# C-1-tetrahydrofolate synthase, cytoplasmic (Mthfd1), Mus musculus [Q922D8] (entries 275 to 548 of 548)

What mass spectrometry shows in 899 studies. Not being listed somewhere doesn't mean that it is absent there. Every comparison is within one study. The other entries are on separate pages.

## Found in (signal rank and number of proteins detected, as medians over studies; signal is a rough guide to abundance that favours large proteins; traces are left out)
sperm; #1000 of 4600 (2 studies, 980 to 1100)
gonadal white adipocytes; #1300 of 7600 (1 study)
splenic CD4+ T cells; #630 of 1700 (1 study)
heart left ventricle; #820 of 2900 (7 studies, 340 to 1100)
dentate gyrus; #960 of 3800 (2 studies, 920 to 1000)
skeletal muscle fibers; #680 of 1800 (1 study)
cultured microglia; #1300 of 7000 (1 study)
left ventricle; #1100 of 4700 (6 studies, 590 to 1400)
corpus callosum; #1100 of 5100 (2 studies, 980 to 1300)
macrophages; #1200 of 5500 (2 studies)
heart; #980 of 3700 (31 studies, middle half 640 to 1400)
microglia; #1200 of 5600 (10 studies, middle half 800 to 1400)
gonadal adipose tissue; #1300 of 6400 (1 study)
Hoxb8-derived neutrophils; #1000 of 3900 (1 study)
bone marrow stromal cells; #470 of 800 (1 study)
3T3-L1 adipocytes; #910 of 3000 (1 study)
pulmonary artery smooth muscle cells; #800 of 2200 (1 study)
monocytic MDSCs; #740 of 1900 (1 study)
ileum (Mus musculus with Schistosoma mansoni); #570 of 1100 (1 study)
cortical GFP-negative cells; #1100 of 3900 (2 studies)
frontal cortex; #1300 of 5400 (2 studies, 1100 to 1500)
tendon; #960 of 3000 (2 studies, 920 to 990)
oocytes and preimplantation embryos; #910 of 2600 (1 study)
bone marrow-derived macrophages (Mus musculus with Mycobacterium avium); #820 of 2100 (1 study)
intestinal crypts; #1100 of 3800 (2 studies, 920 to 1300)
nucleus accumbens; #770 of 1900 (3 studies, 680 to 900)
splenic red pulp macrophages; #1400 of 6400 (1 study)
right ventricle; #1300 of 4800 (4 studies, 790 to 1500)
subcutaneous white adipose tissue; #1400 of 6100 (3 studies, 550 to 1500)
blood plasma; #590 of 1000 (6 studies, 520 to 880)
peritoneal macrophages; #1500 of 6800 (1 study)
Purkinje cells; #980 of 2600 (1 study)
retina; #1300 of 4500 (12 studies, middle half 980 to 1600)
tibialis anterior muscle; #860 of 2000 (3 studies, 220 to 1100)
bone marrow-derived dendritic cells; #1100 of 2900 (2 studies, 940 to 1200)
Hepa 1-6 cells; #1500 of 6100 (2 studies, 970 to 2100)
cortex; #1200 of 3400 (4 studies, 900 to 1500)
ascites; #770 of 1500 (2 studies, 720 to 820)
C2C12 myotubes; #1200 of 3700 (4 studies, 1000 to 2100)
lacrimal gland; #780 of 1500 (1 study)
urine; #920 of 2000 (1 study)
suprachiasmatic nucleus; #800 of 1500 (1 study)
circle of Willis; #1300 of 4000 (1 study)
flexor digitorum brevis muscle; #850 of 1700 (1 study)
prostate; #1200 of 3100 (2 studies)
aortic arch; #950 of 1900 (2 studies, 950 to 960)
granulosa cells; #1200 of 3200 (1 study)
blood myeloid cells; #1700 of 6000 (1 study)
ear dermis; #980 of 2000 (1 study)
glomerular endothelial cells; #1400 of 4000 (1 study)
saliva; #1200 of 2700 (1 study)
back skin dermis; #1000 of 1900 (1 study)
bone marrow-derived dendritic cells (Mus musculus with Murine coronavirus); #1200 of 2600 (1 study)
trachea; #850 of 1300 (1 study)
calvarial osteoblasts; #1700 of 4800 (1 study)
mixed forebrain culture; #1400 of 3300 (1 study)
liver endothelial cells; #1600 of 4100 (1 study)
motor cortex; #1100 of 2100 (1 study)
ventral mesencephalon; #950 of 1500 (1 study)
aortic root; #1300 of 2400 (1 study)
hepatoma cells; #2400 of 8600 (1 study)
medial prefrontal cortex; #1300 of 2400 (1 study)
cerebrospinal fluid; #1200 of 1800 (1 study)
cultured hippocampal neurons; #1800 of 4400 (1 study)
dentate gyrus granule cell layer; #1700 of 3700 (1 study)
hippocampal CA pyramidal cell layer; #1900 of 3800 (1 study)
superior mesenteric artery; #1600 of 2400 (1 study)
liver-recruited macrophages; #2300 of 4600 (1 study)
round spermatids; #2800 of 6100 (2 studies, 2300 to 3300)
hippocampal graft (Homo sapiens with Mus musculus); #3600 of 7600 (1 study)
mammary xenograft tumor (Homo sapiens with Mus musculus); #3700 of 8100 (1 study)

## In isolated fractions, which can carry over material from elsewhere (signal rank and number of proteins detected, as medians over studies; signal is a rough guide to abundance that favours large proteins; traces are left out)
kidney, ribosomes; #5 of 310 (1 study)
liver, post-nuclear supernatant; #26 of 3800 (1 study)
liver, cytoplasm; #95 of 6600 (1 study)
liver, extracellular vesicles; #59 of 1400 (1 study)
liver, nuclear extract; #180 of 6500 (1 study)
liver, ribosomes; #38 of 280 (1 study)
mesothelial cells, cytosol; #150 of 4200 (1 study)
liver, extracellular matrix; #130 of 2800 (1 study)
pancreas, soluble fraction; #160 of 4000 (1 study)
lung, extracellular vesicles; #150 of 3600 (1 study)
epiblast stem cells, chromatin; #160 of 4000 (1 study)
MIN6 cells, extracellular vesicles; #83 of 1100 (1 study)
embryonic stem cells, cytosol; #150 of 3300 (1 study)
MH-S cells, extracellular vesicles; #170 of 4300 (1 study)
liver, nucleus; #140 of 2800 (1 study)
gastrocnemius muscle, soluble fraction; #200 of 4300 (1 study)
cortical neurons, membranes; #140 of 1900 (1 study)
blood plasma, extracellular vesicles; #130 of 1500 (1 study)
mesothelial cells, membranes; #280 of 6000 (1 study)
cerebral cortex, synaptic fraction; #150 of 1700 (1 study)
embryonic stem cells, nuclear extract; #200 of 2700 (1 study)
brain endothelial cells, culture medium; #190 of 2000 (1 study)
intestinal organoids, mitochondria; #250 of 2700 (1 study)
C2C12 cells, cytoplasm; #420 of 6900 (1 study)
T-cell blasts, T-cell immunological synaptosomes; #300 of 3300 (1 study)
astrocytes, culture medium; #310 of 3400 (1 study)
J774 macrophages, light membranes; #310 of 3100 (1 study)
stem cells, chromatin; #370 of 4300 (1 study)
kidney, nuclear extract; #510 of 7200 (1 study)
cytotoxic T cells, extracellular vesicles; #240 of 1500 (1 study)
4T1 cells, extracellular vesicles; #200 of 1100 (1 study)
bone marrow, cytoplasm; #520 of 7300 (1 study)
liver, membranes; #370 of 3500 (1 study)
small intestinal epithelial cells, cytosol; #450 of 4900 (1 study)
SCLC cells, extracellular vesicles; #310 of 2300 (1 study)
early differentiated embryonic stem cells, chromatin; #420 of 4200 (1 study)
Melan-A cells, extracellular vesicles; #190 of 830 (1 study)
hepatic stellate cells, cytosol; #370 of 3100 (1 study)
E0771 LM2 cells, plasma membrane; #380 of 3300 (1 study)
kidney, extracted fraction; #320 of 2300 (1 study)
embryonic fibroblasts, chromatin gradient fraction 4; #300 of 1900 (1 study)
embryonic stem cells, ribosome-associated proteins; #190 of 730 (1 study)
cortical cultures, culture medium (Mus musculus with Human alphaherpesvirus 1); #370 of 2600 (1 study)
frontal cortex, synaptosomes; #420 of 3000 (1 study)
liver, mitochondria; #310 of 1600 (7 studies, 250 to 430)
cerebral cortex, synaptoneurosomes; #720 of 8600 (1 study)
embryonic stem cells, chromatin; #510 of 3900 (4 studies, 370 to 1100)
pancreas, extracellular matrix-enriched fraction; #300 of 1200 (1 study)
brain, membranes; #570 of 4300 (2 studies, 450 to 680)
heart left ventricle, soluble fraction; #540 of 3800 (1 study)
embryonic stem cells, mitotic chromosomes; #490 of 3100 (1 study)
retina, membranes; #600 of 4200 (1 study)
lung, nuclear extract; #790 of 7400 (1 study)
hepatocytes, culture medium; #360 of 1400 (1 study)
bone marrow neutrophils, neutrophil extracellular traps; #670 of 4600 (1 study)
lung, soluble fraction; #430 of 1900 (1 study)
kidney, integral membranes; #420 of 1700 (1 study)
primary hepatocytes, insoluble fraction; #470 of 2200 (1 study)
brain, nucleus; #560 of 3100 (1 study)
brain, synaptic vesicles; #610 of 3100 (1 study)
embryonic fibroblasts, membranes; #660 of 3700 (1 study)
primary hepatocytes, culture medium; #590 of 2900 (1 study)
embryonic stem cells, nucleus; #720 of 4200 (3 studies, 240 to 810)
primary myoblasts, cytoplasm; #690 of 3800 (1 study)
dermal microvascular endothelial cells, extracellular vesicles; #660 of 3300 (1 study)
brain, synaptoneurosomes; #760 of 4300 (1 study)
hepatic stellate cells, membranes; #720 of 3900 (1 study)
lung, insoluble fraction; #510 of 2000 (1 study)
inferior colliculus, synaptosome-enriched P2 fraction; #800 of 4700 (1 study)
T-cell blasts, exosomes; #660 of 3100 (1 study)
heart, decellularized extracellular matrix; #600 of 2600 (1 study)
pluripotent stem cells, chromatin; #880 of 5600 (1 study)
heart, membranes; #830 of 4900 (1 study)
bone marrow neutrophils, neutrophil extracellular traps (Mus musculus with SFTS virus); #780 of 4200 (1 study)
iKras PDAC cells, OOPS organic phase; #630 of 2600 (1 study)
spinal cord, insoluble fraction; #770 of 3800 (1 study)
cancer-associated fibroblasts, culture medium; #740 of 3400 (1 study)
brain and spinal cord, myelin; #860 of 4400 (1 study)
small intestinal epithelial cells, membranes; #1000 of 6400 (1 study)
brown adipose tissue, mitochondria; #860 of 4300 (1 study)
skeletal muscle, soluble fraction; #730 of 3100 (1 study)
brain endothelial cells, extracellular vesicles; #1000 of 4900 (1 study)
brown adipocytes, mitochondria; #830 of 3200 (1 study)
hippocampus, synaptosomes; #1100 of 5000 (3 studies, 670 to 1800)
hippocampus, cytosol; #1300 of 7800 (1 study)
brain, mitochondria; #850 of 3100 (1 study)
cerebral cortex, synaptosomes; #1300 of 6400 (2 studies, 720 to 1800)
cerebellum, synaptic membranes; #890 of 3000 (1 study)
striatum, synaptosomes; #1500 of 7800 (1 study)
GT1-7 cells, light organelle pellet; #1000 of 3500 (1 study)
bone marrow, membranes; #1600 of 8500 (1 study)
cerebral cortex, cytosol; #1600 of 8200 (1 study)
brain microvessels, microvascular fragments; #1800 of 9100 (1 study)

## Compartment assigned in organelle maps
60s ribosomal subunit; E14TG2a cells
60S ribosome; E14TG2a cells

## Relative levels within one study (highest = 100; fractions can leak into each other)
heart mitochondria 100, liver mitochondria 58, kidney mitochondria 48, brown adipose tissue mitochondria 18
podocytes 100, glomerular endothelial cells 38, mesangial cells 10
liver 100, kidney 63, brain 21
thymus 100, kidney 71, spleen 69, lung 33
skeletal muscle 100, muscle-tendon junction 84, tendon 45
BV-2 cells 100, cultured microglia 33, microglia 33
liver 100, kidney 58, brain 21
liver 100, kidney 90, bone marrow 85, spleen 84, down to heart 14
dorsal spinal cord 100, sciatic nerve 65, paw skin 49, dorsal root ganglion 26
fractions of neural stem cells: cytosol 100, whole 54, nucleus 13
fractions of 4T1 cells: large extracellular vesicles 100, small extracellular vesicles 63, blebbisomes 53, 2800 g pellet 48, down to motile vesicles 11

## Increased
trametinib plus nintedanib (3 days) vs untreated — secreted proteins in concentrated culture supernatant of mouse 9091 pancreatic cancer cells — 1.7-fold (n=3)
trametinib plus nintedanib (7 days) vs untreated — secreted proteins in concentrated culture supernatant of mouse 9091 pancreatic cancer cells — 1.5-fold (n=3)
LPS + IL-4 stimulation vs naive — primary B cells from mouse lymph nodes, activated in culture — 2.3-fold (n=3)
activated vs naive — primary B cells from mouse lymph nodes — 3-fold (n=3)
LPS and IL-4 (24 h) vs naive — CD19+ B cells sorted from lymph nodes of adult C57BL/6 mice — 2-fold (n=3)
anti-CD40 (40 h) vs naive — B cells purified from lymph nodes of adult C57BL/6 mice — 1.6-fold (n=3)
anti-CD40 + IL-4 (40 h) vs naive — B cells purified from lymph nodes of adult C57BL/6 mice — 2-fold (n=3)
anti-IgM (40 h) vs naive — B cells purified from lymph nodes of adult C57BL/6 mice — 2.8-fold (n=3)
anti-IgM + anti-CD40 (40 h) vs naive — B cells purified from lymph nodes of adult C57BL/6 mice — 3.1-fold (n=3); this study has 2 more such comparisons
5 days after Trypanosoma brucei brucei infection vs before infection, in haptoglobin-knockout mice — blood plasma of haptoglobin-knockout mice — 2.2-fold (n=4)
24 h anti-CD3/CD28 activation vs resting, wild type — naive CD4 T cells sorted from lymph nodes of mice — 1.9-fold (n=3)
CD3/CD28 stimulation for 48 h vs not stimulated, Foxk1 knockout — CD8+ T cells from wild-type mice — 1.8-fold (n=4)
day 3 vs day 0 of reprogramming, wild-type — mouse embryonic fibroblasts and early iPSC colonies during reprogramming with Yamanaka factors — 1.9-fold (n=3)
day 3 vs day 0 of reprogramming, CYLD-deficient — mouse embryonic fibroblasts and early iPSC colonies during reprogramming with Yamanaka factors — 1.8-fold (n=3)
RAPIDASH eluate vs sucrose cushion pellet — ribosome-associated proteins enriched by RAPIDASH from mouse E14 embryonic stem cells vs ribosome-containing sucrose cushion pellet from mouse E14 embryonic stem cells — 1.5-fold (n=3)
4 weeks vs 1 week of age — kidney of C57BL/6J mice — 1.9-fold (n=10)
ethanol vs untreated, in wild-type cells — mouse kidney medullary (KM) cells — 2.4-fold (n=3)
ethanol vs untreated, in Bbs4 knockout cells — mouse kidney medullary (KM) cells — 2.4-fold (n=3)
NPLC0393 vs no NPLC0393, both with CCl4 — liver of male C57BL/6 mice — 1.3-fold (n=3)
4 weeks vs 1 week of age — liver of C57BL/6J mice — 1.8-fold (n=10)
24 h activation with anti-CD3/CD28 vs resting, young mice — naive CD4+ T cells purified from spleens of mice — 2.2-fold (n=3)
24 h 2D culture of primary hepatocytes vs whole liver — primary hepatocytes isolated from liver of adult male C57BL/6NTac mice and 2D-cultured vs liver of adult male C57BL/6NTac mice — 2.1-fold (n=8)
DMXAA (4 h) vs DMSO — serum-free conditioned medium of mouse RAW264.7 macrophage cells — 4.3-fold (n=3)
activated (CD11a-positive) vs control (CD11a-negative) CD4+ T cells, in wild-type mice — flow-sorted splenic CD4+ T cells from Plasmodium chabaudi-infected mice at day 6 of infection — 1.5-fold (n=3)
activated (CD11a-positive) vs control (CD11a-negative) CD4+ T cells, in P2rx7 knockout mice — flow-sorted splenic CD4+ T cells from Plasmodium chabaudi-infected mice at day 6 of infection — 1.8-fold (n=3)
corneal abrasion (18 h) vs basal, in Pax6+/+ mice — tears of adult female mice — 1.6-fold (n=5)
corneal abrasion (18 h) vs basal, in Pax6+/+ mice — tears of adult male mice — 1.6-fold (n=5)

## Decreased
low-quality vs standard-quality feeder layer, medium at 16 h — conditioned medium of lethally irradiated mouse 3T3-J2 fibroblast feeder cells — 2.6-fold (n=3)
Myc knockout vs control — splenic follicular B cells from mice, sorted and activated in culture with anti-IgM and IL-4 for 24 h — 1.8-fold (n=3)
wild-type C. rodentium-attached cells (6 dpi) vs uninfected — EpCAM+ colonic epithelial cells sorted from distal colon of C57BL/6 mice — 1.8-fold (n=3)
CRM12 C. rodentium-attached cells (6 dpi) vs uninfected — EpCAM+ colonic epithelial cells sorted from distal colon of C57BL/6 mice — 1.9-fold (n=3)
CYLD-deficient vs wild-type, day 3 of reprogramming — mouse embryonic fibroblasts and early iPSC colonies during reprogramming with Yamanaka factors — 1.5-fold (n=3)
COX10 knockout vs wild type — gastrocnemius muscle of adult male mice — 1.5-fold (n=3)
120 h vs 0 h — mouse embryonic stem cell-derived gastruloids — 1.6-fold (n=3)
day 4 neutrophils vs day 0 progenitors, control cells — neutrophils differentiated from mouse Hoxb8 cells for 4 days vs mouse Hoxb8 cell-derived progenitors, before differentiation — 2-fold (n=3)
high-fat diet-induced obesity vs chow-fed control — inguinal white adipose tissue of adult male C57BL/6J mice — 1.5-fold (n=5)
unilateral ureteral obstruction vs sham operation — kidney of adult mice — 4.2-fold (n=5)
liver-specific Uox knockout vs control — kidney of mice with hepatocyte-specific Uox deletion and control mice — 1.6-fold (n=6)
DEN-induced tumor vs saline-treated liver — mitochondria isolated from liver of adult C3H/HeJ mice — 2.2-fold (n=8)
DEN-induced tumor vs nontumor tissue of DEN-treated mice — mitochondria isolated from liver of adult C3H/HeJ mice — 1.6-fold (n=9)
hepatocyte-specific HyD-LIR-Venus expression (Alb-Cre) vs HyD-LIR flox/flox control without Cre — livers of 5-week-old HyD-LIR flox/flox mice — 2.2-fold
Apc/Smad4 intestinal cancer cachexia vs wild-type littermates, females — liver of C57BL/6N-background mice — 1.6-fold (n=2)
Apc/Smad4 intestinal cancer cachexia vs wild-type littermates, males — liver of C57BL/6N-background mice — 1.4-fold (n=2)
SEKI melanoma xenograft cachexia vs tumour-free controls, females — liver of BALB/c nude mice — 1.5-fold (n=2)
CCl4 vs olive oil control — liver of male C57BL/6 mice — 1.5-fold (n=3)
Suox knockout vs wild type — liver of mice — 1.5-fold (n=5)
liver-specific Lonp1 knockout vs wild type — liver of mice — 1.7-fold (n=3)
day 21 vs day 7 of osteogenic differentiation — matrix vesicles isolated from extracellular matrix of MC3T3-E1 mouse osteoblast cultures — 1.7-fold (n=3)
tirapazamine-resistant subline (kept in 5 µM tirapazamine) vs parental line — mouse MH22a hepatoma cells — 1.5-fold (n=3)
4F mini-oocytes (day 21) vs in vivo fully grown oocytes — oocyte-like cells (mini-oocytes) induced in culture from mouse embryonic stem cells vs fully grown oocytes collected from ovaries of mice — 1.7-fold (n=3)
8F mini-oocytes (day 21) vs in vivo fully grown oocytes — oocyte-like cells (mini-oocytes) induced in culture from mouse embryonic stem cells vs fully grown oocytes collected from ovaries of mice — 1.6-fold (n=3)
P0 vs E17 — neocortex lysate of CD-1 mice — 1.7-fold (n=3)
8 weeks vs 4 weeks of age — spleen of C57BL/6J mice — 1.6-fold (n=10)
embryonic day 14.5 vs embryonic day 12.5 — laser-capture microdissected tail tendon bundles of C57BL/6 mouse embryos — 2.6-fold (n=3)

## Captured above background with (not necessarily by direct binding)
anti-Menin pull-down vs control IgG pull-down — cerebral cortex of E18.5 mouse embryos — 13-fold (n=2)
Klf2 pull-down vs control pull-down — nuclear extracts of mouse embryonic stem cells incubated with beads — 27-fold (n=2, technical repeats)
anti-ARID1A pull-down vs IgG control pull-down — immunoprecipitates from mouse embryonic stem cells — 5.3-fold (n=2)
anti-ESRRB IP vs control antibody IP, asynchronous cells — control-antibody and anti-ESRRB chromatin immunoprecipitates from crosslinked mouse E14 embryonic stem cells — 4.7-fold (n=3)
HA-FLAG-CCNF pull-down vs HA-FLAG-TBC1D7 pull-down — anti-HA pull-downs from mouse N2a cells stably expressing HA-FLAG-tagged proteins — 2.3-fold (n=3)

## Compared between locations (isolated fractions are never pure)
MoVes vs small EVs — extracellular vesicles from mouse 4T1 breast cancer cells — 4.9-fold lower (n=3)
MoVes vs large EVs — extracellular vesicles from mouse 4T1 breast cancer cells — 10-fold lower (n=3)
brain capillary fraction vs whole brain lysate — Mus musculus — 4-fold lower (n=4)
cerebellum vs hippocampus, males — Mus musculus synaptic membranes — 1.5-fold higher (n=4)
cerebellum vs frontal cortex — Mus musculus — 1.7-fold higher (n=8)
secretory progenitors and deep crypt secretory cells vs stem cells — Mus musculus — 3.1-fold lower (n=3)
GFP-positive interneurons vs GFP-negative cells, both sham — Mus musculus — 1.5-fold lower (n=6)
cTECs vs mTECs — Mus musculus — 1.5-fold higher (n=3)
dorsal spinal cord vs dorsal root ganglia — Mus musculus — 3.9-fold higher (n=6)
heart vs brown adipose tissue — Mus musculus mitochondria — 5.7-fold higher (n=5)
kidney vs brain — Mus musculus — 3-fold higher (n=2)
kidney vs brain — Mus musculus — 2.7-fold higher (n=2)
kidney vs liver, ZT4 — Mus musculus nuclear extract — 2.8-fold lower (n=3)
kidney vs liver, ZT7 — Mus musculus nuclear extract — 1.6-fold lower (n=3)
abscess vs cortex, 4 days post infection — Mus musculus — 3.3-fold lower (n=3)
liver vs heart — Mus musculus mitochondria — 1.6-fold lower (n=5)
liver vs brain — Mus musculus — 4.9-fold higher (n=2)
liver vs brain — Mus musculus — 4.7-fold higher (n=2)
lung vs kidney — Mus musculus — 2.4-fold lower (n=3)
lung vs liver, ZT7 — Mus musculus nuclear extract — 4.4-fold lower (n=3)
lung vs liver, ZT10 — Mus musculus nuclear extract — 8.9-fold lower (n=3)
mesangial cells vs endothelial cells — Mus musculus — 3.9-fold lower (n=5)
nucleus vs whole cell input — mouse neural stem cells — 4.3-fold lower (n=4)
nucleus vs cytosol — mouse neural stem cells — 8-fold lower (n=4)
podocytes vs endothelial cells — Mus musculus — 2.4-fold higher (n=5)
preCFU-E vs preMegE, both wild type — Mus musculus — 2.6-fold higher (n=3)
exosomes vs parental cell lysate — Mus musculus T-cell blasts — 1.6-fold lower (n=3)
exosomes vs parental cell lysate — Mus musculus T-cell blasts — 1.5-fold lower (n=3)
tendon vs central muscle — soleus muscle of mice, dissected into parts — 2.2-fold lower (n=4)
tendon vs muscle-tendon junction — soleus muscle of mice, dissected into parts — 2-fold lower (n=4)

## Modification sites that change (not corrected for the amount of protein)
S549 phosphorylation (Q922D8): Ybx1 shRNA knockdown vs non-targeting shRNA — mouse Ba/F3 pro-B cells expressing JAK2 V617F — 1.7-fold lower (n=4)
S549 phosphorylation (Q922D8): quizartinib (24 h) vs untreated — mouse Ba/F3 cells expressing FLT3-ITD with the insertion in the juxtamembrane domain — 1.8-fold lower (n=4)
S549 phosphorylation (Q922D8): etoposide (0.5 µM, 4 h) vs untreated — mouse embryonic stem cells grown in SILAC medium — 1.6-fold lower (n=2)
S549 phosphorylation (Q922D8): 4OHT induction of cRAF-ErT2 (2 h) vs non-induced, both with DMSO — Erk1-knockout, Erk2-null mouse embryonic stem cells expressing analogue-sensitive Erk2 Q103A and inducible cRAF-ErT2 — 1.8-fold higher (n=3)
S549 phosphorylation (UID38933): 0.1 Gy X-rays vs unirradiated, 5 min after irradiation — mouse IB10 embryonic stem cells — 1.6-fold lower (n=6)
S549 phosphorylation (Q922D8): day 3 vs day 1 after plating, wild-type Erk1 — mouse NIH3T3 cell clones stably expressing human Erk1 — 2.1-fold lower (n=3)
S549 phosphorylation (Q922D8): Fgfr2 lacking exon 18 vs full-length Fgfr2 — mouse NMuMG mammary epithelial cells stably expressing the indicated construct — quantified only in Fgfr2-dE18 (n=4)
S549 phosphorylation (Q922D8): Fgfr2 lacking exon 18 fused to Bicc1 vs full-length Fgfr2 fused to Bicc1 — mouse NMuMG mammary epithelial cells stably expressing the indicated construct — 2-fold higher (n=3)